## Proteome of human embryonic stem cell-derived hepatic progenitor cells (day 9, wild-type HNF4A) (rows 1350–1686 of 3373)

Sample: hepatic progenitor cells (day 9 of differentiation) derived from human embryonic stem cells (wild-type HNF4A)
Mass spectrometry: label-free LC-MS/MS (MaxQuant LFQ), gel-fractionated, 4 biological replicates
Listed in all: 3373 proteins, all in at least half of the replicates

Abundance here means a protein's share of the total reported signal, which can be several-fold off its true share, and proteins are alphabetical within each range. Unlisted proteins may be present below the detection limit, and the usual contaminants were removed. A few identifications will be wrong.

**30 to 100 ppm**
gene_name	protein_id	protein_name
ABCB10	Q9NRK6	ATP-binding cassette sub-family B member 10, mitochondrial
ABCE1	P61221	ATP-binding cassette sub-family E member 1
ACE	P12821	Angiotensin-converting enzyme
ACOT7	O00154	Cytosolic acyl coenzyme A thioester hydrolase
ACSL3	O95573	Fatty acid CoA ligase Acsl3
ACSS3	Q9H6R3	Acyl-CoA synthetase short-chain family member 3, mitochondrial
ACTR1A	P61163	Alpha-centractin
ADPRS	Q9NX46	ADP-ribosylhydrolase ARH3
ADRM1	Q16186	Proteasomal ubiquitin receptor ADRM1
ADSL	P30566	Adenylosuccinate lyase
AGA	P20933	N(4)-(beta-N-acetylglucosaminyl)-L-asparaginase
AGPS	O00116	Alkyldihydroxyacetonephosphate synthase, peroxisomal
AGRN	O00468	Agrin
AGTRAP	Q6RW13	Type-1 angiotensin II receptor-associated protein
AIP	O00170	AH receptor-interacting protein
AKAP1	Q92667	A-kinase anchor protein 1, mitochondrial
ALAD	P13716	Delta-aminolevulinic acid dehydratase
ALDH3A2	P51648	Aldehyde dehydrogenase family 3 member A2
ALDH4A1	P30038	Delta-1-pyrroline-5-carboxylate dehydrogenase, mitochondrial
ALYREF	Q86V81	THO complex subunit 4
AMACR	Q9UHK6	Alpha-methylacyl-CoA racemase
ANO6	Q4KMQ2	Anoctamin-6
ANP32E	Q9BTT0	Acidic leucine-rich nuclear phosphoprotein 32 family member E
AP1G1	O43747	AP-1 complex subunit gamma-1
AP1S2	P56377	AP-1 complex subunit sigma-2
ARFGEF2	Q9Y6D5	Brefeldin A-inhibited guanine nucleotide-exchange protein 2
ARFIP2	P53365	Arfaptin-2
ARHGAP1	Q07960	Rho GTPase-activating protein 1
ARL8B	Q9NVJ2	ADP-ribosylation factor-like protein 8B
ATP5F1E/ATP5F1EP2	P56381	ATP synthase F(1) complex subunit epsilon, mitochondrial
ATP5MK	Q96IX5	ATP synthase F(0) complex subunit k, mitochondrial
ATP6V0D1	P61421	V-type proton ATPase subunit d 1
ATP6V1C1	P21283	V-type proton ATPase subunit C 1
ATP6V1D	Q9Y5K8	V-type proton ATPase subunit D
ATP6V1F	Q16864	V-type proton ATPase subunit F
ATXN2L	Q8WWM7	Ataxin-2-like protein
B4GALT1	P15291	Beta-1,4-galactosyltransferase 1
B4GALT4	O60513	Beta-1,4-galactosyltransferase 4
BACC1	Q8IXM2	BPTF-associated chromatin complex component 1
BAG2	O95816	BAG family molecular chaperone regulator 2
BAG3	O95817	BAG family molecular chaperone regulator 3
BCAM	P50895	Basal cell adhesion molecule
BCAT2	O15382	Branched-chain-amino-acid aminotransferase, mitochondrial
BIRC6	Q9NR09	Dual E2 ubiquitin-conjugating enzyme/E3 ubiquitin-protein ligase BIRC6
BORCS6	Q96GS4	BLOC-1-related complex subunit 6
BORCS7	Q96B45	BLOC-1-related complex subunit 7
BRD4	O60885	Bromodomain-containing protein 4
C11orf54	Q9H0W9	Ester hydrolase C11orf54
C8orf82	Q6P1X6	UPF0598 protein C8orf82
CA4	P22748	Carbonic anhydrase 4
CAP2	P40123	Adenylyl cyclase-associated protein 2
CARMIL1	Q5VZK9	F-actin-uncapping protein LRRC16A
CBR1	P16152	Carbonyl reductase [NADPH] 1
CBS	P35520	Cystathionine beta-synthase
CBX1	P83916	Chromobox protein homolog 1
CBX5	P45973	Chromobox protein homolog 5
CCAR1	Q8IX12	Cell division cycle and apoptosis regulator protein 1
CCDC47	Q96A33	PAT complex subunit CCDC47
CCDC6	Q16204	Coiled-coil domain-containing protein 6
CCDC90B	Q9GZT6	Coiled-coil domain-containing protein 90B, mitochondrial
CCS	O14618	Copper chaperone for superoxide dismutase
CD63	P08962	CD63 antigen
CDIPT	O14735	CDP-diacylglycerol--inositol 3-phosphatidyltransferase
CDK1	P06493	Cyclin-dependent kinase 1
CDK5RAP3	Q96JB5	CDK5 regulatory subunit-associated protein 3
CDK6	Q00534	Cyclin-dependent kinase 6
CDKN1C	P49918	Cyclin-dependent kinase inhibitor 1C
CLINT1	Q14677	Clathrin interactor 1
CMBL	Q96DG6	Carboxymethylenebutenolidase homolog
COASY	Q13057	Bifunctional coenzyme A synthase
COLEC12	Q5KU26	Collectin-12
COPG2	Q9UBF2	Coatomer subunit gamma-2
COPS2	P61201	COP9 signalosome complex subunit 2
COPS7B	Q9H9Q2	COP9 signalosome complex subunit 7b
COX20	Q5RI15	Cytochrome c oxidase assembly protein COX20, mitochondrial
COX6C	P09669	Cytochrome c oxidase subunit 6C
CPNE1	Q99829	Copine-1
CPPED1	Q9BRF8	Serine/threonine-protein phosphatase CPPED1
CPT2	P23786	Carnitine O-palmitoyltransferase 2, mitochondrial
CRAT	P43155	Carnitine O-acetyltransferase
CRTAP	O75718	Cartilage-associated protein
CRYM	Q14894	Ketimine reductase mu-crystallin
CSDE1	O75534	Cold shock domain-containing protein E1
CSNK2A2	P19784	Casein kinase II subunit alpha'
CSTF2	P33240	Cleavage stimulation factor subunit 2
CSTF2T	Q9H0L4	Cleavage stimulation factor subunit 2 tau variant
CTBP1	Q13363	C-terminal-binding protein 1
CTSL	P07711	Procathepsin L
CUL4B	Q13620	Cullin-4B
CYP4X1	Q8N118	Cytochrome P450 4X1
CZIB	Q9NWV4	CXXC motif containing zinc binding protein
DBNL	Q9UJU6	Drebrin-like protein
DCAKD	Q8WVC6	Dephospho-CoA kinase domain-containing protein
DCTD	P32321	Deoxycytidylate deaminase
DCTN3	O75935	Dynactin subunit 3
DDRGK1	Q96HY6	DDRGK domain-containing protein 1
DENR	O43583	Density-regulated protein
DHCR24	Q15392	Delta(24)-sterol reductase
DHRS1	Q96LJ7	Dehydrogenase/reductase SDR family member 1
DLGAP4	Q9Y2H0	Disks large-associated protein 4
DNAAF5	Q86Y56	Dynein axonemal assembly factor 5
DNAJC3	Q13217	DnaJ homolog subfamily C member 3
DNAJC8	O75937	DnaJ homolog subfamily C member 8
DNMBP	Q6XZF7	Dynamin-binding protein
DOCK7	Q96N67	Dedicator of cytokinesis protein 7
DRG2	P55039	Developmentally-regulated GTP-binding protein 2
DYNC1LI1	Q9Y6G9	Cytoplasmic dynein 1 light intermediate chain 1
DYSF	O75923	Dysferlin
E7EX87	E7EX87	
ECI2	O75521	Enoyl-CoA delta isomerase 2
EGFR	P00533	Epidermal growth factor receptor
EIF3D	O15371	Eukaryotic translation initiation factor 3 subunit D
EIF4A2	Q14240	Eukaryotic initiation factor 4A-II
EIF4A3	P38919	Eukaryotic initiation factor 4A-III
EIF4E	P06730	Eukaryotic translation initiation factor 4E
EIF5B	O60841	Eukaryotic translation initiation factor 5B
ELOVL1	Q9BW60	Very long chain fatty acid elongase 1
EMC1	Q8N766	ER membrane protein complex subunit 1
ENPEP	Q07075	Glutamyl aminopeptidase
EPHX2	P34913	Bifunctional epoxide hydrolase 2
ERO1A	Q96HE7	ERO1-like protein alpha
EXOSC4	Q9NPD3	Exosome complex component RRP41
EXOSC6	Q5RKV6	Exosome complex component MTR3
FAHD2A/FAHD2B	Q96GK7	Oxaloacetate tautomerase FAHD2A, mitochondrial
FARP1	Q9Y4F1	FERM, ARHGEF and pleckstrin domain-containing protein 1
FARSA	Q9Y285	Phenylalanine--tRNA ligase alpha subunit
FARSB	Q9NSD9	Phenylalanine--tRNA ligase beta subunit
FBL	P22087	rRNA 2'-O-methyltransferase fibrillarin
FDFT1	P37268	Squalene synthase
FDPS	P14324	Farnesyl pyrophosphate synthase
FLII	Q13045	Protein flightless-1 homolog
FLOT2	Q14254	Flotillin-2
FLRT3	Q9NZU0	Leucine-rich repeat transmembrane protein FLRT3
FMO1	Q01740	Flavin-containing monooxygenase 1
FUBP3	Q96I24	Far upstream element-binding protein 3
FXR1	P51114	RNA-binding protein FXR1
G3BP1	Q13283	Ras GTPase-activating protein-binding protein 1
GALK1	P51570	Galactokinase
GCA	P28676	Grancalcin
GCC2	Q8IWJ2	GRIP and coiled-coil domain-containing protein 2
GFUS	Q13630	GDP-L-fucose synthase
GLG1	Q92896	Golgi apparatus protein 1
GLIPR2	Q9H4G4	Golgi-associated plant pathogenesis-related protein 1
GLRX	P35754	Glutaredoxin-1
GNA11	P29992	Guanine nucleotide-binding protein subunit alpha-11
GNAI3	P08754	Guanine nucleotide-binding protein G(i) subunit alpha-3
GPD1	P21695	Glycerol-3-phosphate dehydrogenase [NAD(+)], cytoplasmic
GPS1	Q13098	COP9 signalosome complex subunit 1
GSKIP	Q9P0R6	GSK3B-interacting protein
GSTM2	P28161	Glutathione S-transferase Mu 2
GYG1	P46976	Glycogenin-1
H1-2	P16403	Histone H1.2
H6PD	O95479	GDH/6PGL endoplasmic bifunctional protein
HDDC2	Q7Z4H3	5'-deoxynucleotidase HDDC2
HEATR5A	Q86XA9	HEAT repeat-containing protein 5A
HGS	O14964	Hepatocyte growth factor-regulated tyrosine kinase substrate
HLA-A	P04439	HLA class I histocompatibility antigen, A alpha chain
HMBS	P08397	Porphobilinogen deaminase
HMGCL	P35914	Hydroxymethylglutaryl-CoA lyase, mitochondrial
HNRNPUL2	Q1KMD3	Heterogeneous nuclear ribonucleoprotein U-like protein 2
HOOK3	Q86VS8	Protein Hook homolog 3
IDH3B	O43837	Isocitrate dehydrogenase [NAD] subunit beta, mitochondrial
IDI1	Q13907	Isopentenyl-diphosphate Delta-isomerase 1
IGF2BP2	Q9Y6M1	Insulin-like growth factor 2 mRNA-binding protein 2
IGF2BP3	O00425	Insulin-like growth factor 2 mRNA-binding protein 3
ITGAV	P06756	Integrin alpha-V
KANK4	Q5T7N3	KN motif and ankyrin repeat domain-containing protein 4
KGD4	P82909	Alpha-ketoglutarate dehydrogenase component 4
LIN7A	O14910	Protein lin-7 homolog A
LNPEP	Q9UIQ6	Leucyl-cystinyl aminopeptidase
LRRC1	Q9BTT6	Leucine-rich repeat-containing protein 1
MAN2A1	Q16706	Alpha-mannosidase 2
MAP1S	Q66K74	Microtubule-associated protein 1S
MAP2K4	P45985	Dual specificity mitogen-activated protein kinase kinase 4
MAP2K6	P52564	Dual specificity mitogen-activated protein kinase kinase 6
MAT2B	Q9NZL9	Methionine adenosyltransferase 2 subunit beta
MAVS	Q7Z434	Mitochondrial antiviral-signaling protein
MCCC2	Q9HCC0	Methylcrotonoyl-CoA carboxylase beta chain, mitochondrial
ME1	P48163	NADP-dependent malic enzyme
METAP2	P50579	Methionine aminopeptidase 2
MFF	Q9GZY8	Mitochondrial fission factor
MIX23	Q4VC31	Protein MIX23
MMUT	P22033	Methylmalonyl-CoA mutase, mitochondrial
MON2	Q7Z3U7	Protein MON2 homolog
MRPL1	Q9BYD6	Large ribosomal subunit protein uL1m
MRPL15	Q9P015	Large ribosomal subunit protein uL15m
MRPL18	Q9H0U6	Large ribosomal subunit protein uL18m
MRPL20	Q9BYC9	Large ribosomal subunit protein bL20m
MRPL22	Q9NWU5	Large ribosomal subunit protein uL22m
MRPL37	Q9BZE1	Large ribosomal subunit protein mL37
MRPL4	Q9BYD3	Large ribosomal subunit protein uL4m
MRPL40	Q9NQ50	Large ribosomal subunit protein mL40
MRPS14	O60783	Small ribosomal subunit protein uS14m
MRPS22	P82650	Small ribosomal subunit protein mS22
MRPS23	Q9Y3D9	Small ribosomal subunit protein mS23
MRPS26	Q9BYN8	Small ribosomal subunit protein mS26
MSH6	P52701	DNA mismatch repair protein Msh6
MVD	P53602	Diphosphomevalonate decarboxylase
MYG1	Q9HB07	MYG1 exonuclease
NAA15	Q9BXJ9	N-alpha-acetyltransferase 15, NatA auxiliary subunit
NAA50	Q9GZZ1	N-alpha-acetyltransferase 50
NAGLU	P54802	Alpha-N-acetylglucosaminidase
NAPG	Q99747	Gamma-soluble NSF attachment protein
NDRG1	Q92597	Protein NDRG1
NDUFB4	O95168	NADH dehydrogenase [ubiquinone] 1 beta subcomplex subunit 4
NEU1	Q99519	Sialidase-1
NID1	P14543	Nidogen-1
NIF3L1	Q9GZT8	NIF3-like protein 1
NIT1	Q86X76	Deaminated glutathione amidase
NME3	Q13232	Nucleoside diphosphate kinase 3
NMT1	P30419	Glycylpeptide N-tetradecanoyltransferase 1
NONO	Q15233	Non-POU domain-containing octamer-binding protein
NPLOC4	Q8TAT6	Nuclear protein localization protein 4 homolog
NUDT11	Q96G61	Diphosphoinositol polyphosphate phosphohydrolase 3-beta
NUDT4	Q9NZJ9	Diphosphoinositol polyphosphate phosphohydrolase 2
NUP160	Q12769	Nuclear pore complex protein Nup160
NUP35	Q8NFH5	Nucleoporin NUP35
NUP93	Q8N1F7	Nuclear pore complex protein Nup93
OCIAD2	Q56VL3	OCIA domain-containing protein 2
OGA	O60502	Protein O-GlcNAcase
OGFR	Q9NZT2	Opioid growth factor receptor
ORMDL3	Q8N138	ORM1-like protein 3
P4HA2	O15460	Prolyl 4-hydroxylase subunit alpha-2
PAFAH1B1	P43034	Platelet-activating factor acetylhydrolase IB subunit beta
PALM2AKAP2	Q9Y2D5	PALM2-AKAP2 fusion protein
PARD6B	Q9BYG5	Partitioning defective 6 homolog beta
PARVA	Q9NVD7	Alpha-parvin
PCK2	Q16822	Phosphoenolpyruvate carboxykinase [GTP], mitochondrial
PCNP	Q8WW12	PEST proteolytic signal-containing nuclear protein
PCYT1A	P49585	Choline-phosphate cytidylyltransferase A
PEA15	Q15121	Astrocytic phosphoprotein PEA-15
PGP	A6NDG6	Glycerol-3-phosphate phosphatase
PIN4	Q9Y237	Peptidyl-prolyl cis-trans isomerase NIMA-interacting 4
PIR	O00625	Pirin
PITRM1	Q5JRX3	Presequence protease, mitochondrial
PLEKHA5	Q9HAU0	Pleckstrin homology domain-containing family A member 5
PLPBP	O94903	Pyridoxal phosphate homeostasis protein
PMPCB	O75439	Mitochondrial-processing peptidase subunit beta
POFUT1	Q9H488	GDP-fucose protein O-fucosyltransferase 1
POGLUT3	Q7Z4H8	Protein O-glucosyltransferase 3
POLDIP2	Q9Y2S7	Polymerase delta-interacting protein 2
POLR1C	O15160	DNA-directed RNA polymerases I and III subunit RPAC1
POLR2A	P24928	DNA-directed RNA polymerase II subunit RPB1
POLR2E	P19388	DNA-directed RNA polymerases I, II, and III subunit RPABC1
PON2	Q15165	Serum paraoxonase/arylesterase 2
PPAT	Q06203	Amidophosphoribosyltransferase
PPCS	Q9HAB8	Phosphopantothenate--cysteine ligase
PPIL1	Q9Y3C6	Peptidyl-prolyl cis-trans isomerase-like 1
PPME1	Q9Y570	Protein phosphatase methylesterase 1
PPP1CB	P62140	Serine/threonine-protein phosphatase PP1-beta catalytic subunit
PPP1R8	Q12972	Nuclear inhibitor of protein phosphatase 1
PPP5C	P53041	Serine/threonine-protein phosphatase 5
PPP6C	O00743	Serine/threonine-protein phosphatase 6 catalytic subunit
PRKAG1	P54619	5'-AMP-activated protein kinase subunit gamma-1
PRKAR1A	P10644	cAMP-dependent protein kinase type I-alpha regulatory subunit
PRRC2A	P48634	Protein PRRC2A
PSEN1	P49768	Presenilin-1
PTGES3	Q15185	Prostaglandin E synthase 3
PTMS	P20962	Parathymosin
PTRHD1	Q6GMV3	Putative peptidyl-tRNA hydrolase PTRHD1
PYCARD	Q9ULZ3	Apoptosis-associated speck-like protein containing a CARD
RAB33B	Q9H082	Ras-related protein Rab-33B
RAB39A	Q14964	Ras-related protein Rab-39A
RAB3D	O95716	Ras-related protein Rab-3D
RAB9A	P51151	Ras-related protein Rab-9A
RALA	P11233	Ras-related protein Ral-A
RALB	P11234	Ras-related protein Ral-B
RAP1GDS1	P52306	Rap1 GTPase-GDP dissociation stimulator 1
RBBP4	Q09028	Histone-binding protein RBBP4
RBM12	Q9NTZ6	RNA-binding protein 12
RBM3	P98179	RNA-binding protein 3
RCC1	P18754	Regulator of chromosome condensation
RELCH	Q9P260	RAB11-binding protein RELCH
RETREG3	Q86VR2	Reticulophagy regulator 3
RFK	Q969G6	Riboflavin kinase
RHOG	P84095	Rho-related GTP-binding protein RhoG
RPA1	P27694	Replication protein A 70 kDa DNA-binding subunit
RPAP1	Q9BWH6	RNA polymerase II-associated protein 1
RPL19	P84098	Large ribosomal subunit protein eL19
RPL32	P62910	Large ribosomal subunit protein eL32
RPL34	P49207	Large ribosomal subunit protein eL34
RPL36	Q9Y3U8	Large ribosomal subunit protein eL36
RPS29	P62273	Small ribosomal subunit protein uS14
SCCPDH	Q8NBX0	Saccharopine dehydrogenase-like oxidoreductase
SCPEP1	Q9HB40	Retinoid-inducible serine carboxypeptidase
SCRIB	Q14160	Protein scribble homolog
SDCBP	O00560	Syntenin-1
SEC16A	O15027	Protein transport protein Sec16A
SELENOF	O60613	Selenoprotein F
SELENOH	Q8IZQ5	Selenoprotein H
SEPTIN8	Q92599	Septin-8
SERBP1	Q8NC51	SERPINE1 mRNA-binding protein 1
SERPINE2	P07093	Glia-derived nexin
SF1	Q15637	Splicing factor 1
SH3BGRL2	Q9UJC5	SH3 domain-binding glutamic acid-rich-like protein 2
SKIC2	Q15477	Superkiller complex protein 2
SLC12A2	P55011	Solute carrier family 12 member 2
SMS	P52788	Spermine synthase
SPNS1	Q9H2V7	Protein spinster homolog 1
SPTLC1	O15269	Serine palmitoyltransferase 1
SQLE	Q14534	Squalene monooxygenase
SRRT	Q9BXP5	Serrate RNA effector molecule homolog
SRSF2	Q01130	Serine/arginine-rich splicing factor 2
SRSF7	Q16629	Serine/arginine-rich splicing factor 7
SSR1	P43307	Translocon-associated protein subunit alpha
STBD1	O95210	Starch-binding domain-containing protein 1
STT3B	Q8TCJ2	Dolichyl-diphosphooligosaccharide--protein glycosyltransferase subunit STT3B
STX12	Q86Y82	Syntaxin-12
SUMO2	P61956	Small ubiquitin-related modifier 2
SUPT16H	Q9Y5B9	FACT complex subunit SPT16
TBCB	Q99426	Tubulin-folding cofactor B
TCEA1	P23193	Transcription elongation factor A protein 1
THUMPD1	Q9NXG2	THUMP domain-containing protein 1
TMEM205	Q6UW68	Transmembrane protein 205
TMEM245	Q9H330	Transmembrane protein 245
TMEM41B	Q5BJD5	Transmembrane protein 41B
TMTC3	Q6ZXV5	Protein O-mannosyl-transferase TMTC3
TMX2	Q9Y320	Thioredoxin-related transmembrane protein 2
TOR1AIP1	Q5JTV8	Torsin-1A-interacting protein 1
TOR1AIP2	Q8NFQ8	Torsin-1A-interacting protein 2
TRAPPC4	Q9Y296	Trafficking protein particle complex subunit 4
TRIP10	Q15642	Cdc42-interacting protein 4
TRIP11	Q15643	Thyroid receptor-interacting protein 11
TRMT10C	Q7L0Y3	tRNA methyltransferase 10 homolog C
TSNAX	Q99598	Translin-associated protein X
TUBB6	Q9BUF5	Tubulin beta-6 chain
UBE2V2	Q15819	Ubiquitin-conjugating enzyme E2 variant 2
UBQLN2	Q9UHD9	Ubiquilin-2
UCHL5	Q9Y5K5	Ubiquitin carboxyl-terminal hydrolase isozyme L5
UNC45A	Q9H3U1	Protein unc-45 homolog A
USP47	Q96K76	Ubiquitin carboxyl-terminal hydrolase 47
VPS13A	Q96RL7	Intermembrane lipid transfer protein VPS13A
VPS26A	O75436	Vacuolar protein sorting-associated protein 26A
VPS28	Q9UK41	Vacuolar protein sorting-associated protein 28 homolog
VPS4B	O75351	Vacuolar protein sorting-associated protein 4B
YIPF2	Q9BWQ6	Protein YIPF2
ZPR1	O75312	Zinc finger protein ZPR1